etfa (Electron transfer flavoprotein subunit alpha) in Xenopus tropicalis

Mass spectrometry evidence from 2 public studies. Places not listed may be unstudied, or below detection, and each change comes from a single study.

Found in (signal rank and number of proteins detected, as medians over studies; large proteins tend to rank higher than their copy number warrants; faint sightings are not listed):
- embryo; #320 of 1900 (1 study)
- back skin; #610 of 2100 (1 study)
- toe tip; #650 of 2300 (1 study)
- toe tip with claw; #870 of 2100 (1 study)